COQ6 (Ubiquinone biosynthesis monooxygenase COQ6, mitochondrial), Saccharomyces cerevisiae

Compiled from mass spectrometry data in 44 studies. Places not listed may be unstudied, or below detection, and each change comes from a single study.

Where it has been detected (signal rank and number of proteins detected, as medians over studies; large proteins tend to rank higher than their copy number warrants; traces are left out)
  cultured cells | no. 1900 of 3800 (37 studies, middle half 1400 to 2200)

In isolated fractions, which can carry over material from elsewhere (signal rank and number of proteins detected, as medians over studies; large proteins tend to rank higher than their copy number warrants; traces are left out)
  cultured cells, mitochondria | no. 250 of 2800 (5 studies, 95 to 1200)
  cultured cells, crude membranes | no. 970 of 3500 (1 study)

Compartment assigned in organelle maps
  mitochondrion | yeast cells

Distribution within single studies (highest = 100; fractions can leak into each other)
  fractions of cultured cells: 3,000 g pellet 100, 1,000 g pellet 83, 6,000 g pellet 25

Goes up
  wild-type Saccharomyces cerevisiae cells grown in SCD medium; tunicamycin (4 h) vs untreated: 4.9-fold (n=4)
  wild-type Saccharomyces cerevisiae cells grown in SCD medium; tunicamycin (4 h) vs untreated, in rpn4 deletion cells: 2.3-fold (n=4)
  Saccharomyces cerevisiae chemostat cultures at dilution rate 0.2 per hour; nitrogen limitation (C/N 30) vs carbon limitation: 2.3-fold (n=2)
  Saccharomyces cerevisiae chemostat cultures at dilution rate 0.2 per hour; nitrogen limitation (C/N 50) vs carbon limitation: 2.3-fold (n=2)
  Saccharomyces cerevisiae chemostat cultures at dilution rate 0.2 per hour; nitrogen limitation (C/N 115) vs carbon limitation: 2-fold (n=2)
  whole-cell homogenate of Saccharomyces cerevisiae (strain SSY122) cells grown in SCD medium; 8 mM DTT (2 h) vs untreated: 2.9-fold (n=3)
  whole-cell homogenate of Saccharomyces cerevisiae (strain SSY122) cells grown in SCD medium; 2 ug/ml tunicamycin (3 h) vs untreated: 4.2-fold (n=3)
  Saccharomyces cerevisiae cells; strain YSy764 vs wild-type BY4741, both in SC medium: 1.6-fold (n=3)

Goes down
  Saccharomyces cerevisiae cells; Hsf1 depletion with Msn2/Msn4 deletion vs wild type, at 37 °C for 60 min: 2.3-fold (n=3)
  whole cells of Saccharomyces cerevisiae strain BY4741; oleate vs glucose as carbon source: 1.6-fold (n=4)

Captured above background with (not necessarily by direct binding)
  GFP-trap pull-downs from Saccharomyces cerevisiae W303 cells; Mcm4-GFP pull-down vs untagged control, both with MMS: 3.2-fold (n=3)